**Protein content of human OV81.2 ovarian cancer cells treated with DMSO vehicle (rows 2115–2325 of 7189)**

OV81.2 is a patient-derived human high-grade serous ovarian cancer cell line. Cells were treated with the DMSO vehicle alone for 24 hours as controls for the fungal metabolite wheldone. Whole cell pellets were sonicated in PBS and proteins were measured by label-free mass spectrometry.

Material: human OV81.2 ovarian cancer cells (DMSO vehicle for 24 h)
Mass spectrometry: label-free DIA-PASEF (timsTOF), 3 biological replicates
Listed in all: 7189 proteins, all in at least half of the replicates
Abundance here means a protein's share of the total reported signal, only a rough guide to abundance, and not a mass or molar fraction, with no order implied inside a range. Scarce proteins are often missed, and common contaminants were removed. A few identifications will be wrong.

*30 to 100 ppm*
ACACA
ADGRL1
AGO2
ANLN
ARHGAP17
ARPC5L
ASDURF
ATP5F1D
BAD
BCS1L
BIN1
BRAT1
BRCC3
BRD2
CAB39
CASC3
CASP7
CCDC25
CD151
CDCA8
CDK5
CERS6
CHD1L
CHLSN
CHP1
CMAS
COG7
COMMD2
COMMD4
COMT
CPSF2
CRNKL1
CTBP1
CYRIB
DAP3
DCAF7
DDAH1
DFFA
DHX29
DIAPH3
DNPEP
DOHH
DYNLT1
ECH1
EDC3
EEA1
EI24
EIF4G3
ELP1
EMD
EML1
FAH
FAHD1
FNBP4
FRG1
GALE
GMPPA
GNL1
GTPBP10
HABP4
HLA-B
HMGCS1
HSD17B7
HSP90AB3P
HYPK
IK
ILK
IPO8
IRF2BP1
KDELR1
KIF1B
KIF21A
KIF2A
KIF2C
KPNA3
KTI12
KYAT3
LCLAT1
LEMD3
LGALSL
LPP
LSM6
LSS
MAD1L1
MAPKAPK3
MCCC2
MDN1
MEAK7
METTL1
MIA2
MID1
MPC1
MRPL30
MRPL44
MRPL57
MRPS15
MRPS27
MRPS31
MRPS6
MT-CO3
MTDH
MVD
MYL9
NDUFAF4
NDUFB4
NDUFS6
NME6
NOSIP
NR0B1
NSUN5
NT5C
NT5DC1
NUBP2
NUDT2
NUP153
NUP214
NXF1
NXT1
OCIAD1
ODR4
PAF1
PALLD
PC
PDLIM7
PELO
PEPD
PFDN4
PHKG2
PM20D2
POLA1
POLA2
POLR1A
PPA2
PPFIA1
PPIG
PPIL1
PREB
PRKAA1
PRKRA
PRP4K
PSMD10
RALA
RBBP5
RBM10
RBM17
RHOC
RIOX2
RIPK1
RNF113A
RNF2
RO60
RRAGA
RRM2
RRP15
RRP1B
RRP7A
S100A4
SCRIB
SCYL2
SEL1L
SEPHS1
SLC29A1
SLC7A5
SMAP1
SNRPC
SNX12
SNX9
SPR
SRXN1
STEAP4
STIM1
STRN3
STX7
TBC1D4
TBL1XR1
TFB2M
TFIP11
THOC2
TIMM29
TIMMDC1
TMEM126A
TMEM38B
TOLLIP
TOR1A
TOR1AIP1
TRAPPC1
TRMT61A
TSEN34
TSPAN6
TST
TTC9C
TXLNG
UBLCP1
UBQLN4
UBR7
UQCRB
USP11
USP24
USP47
UTP20
VPS25
WDR6
WNK4
XPO4
XRN1
ZBTB40
ZC3H14
ZC3HC1
ZCCHC3
ZNF326
ZW10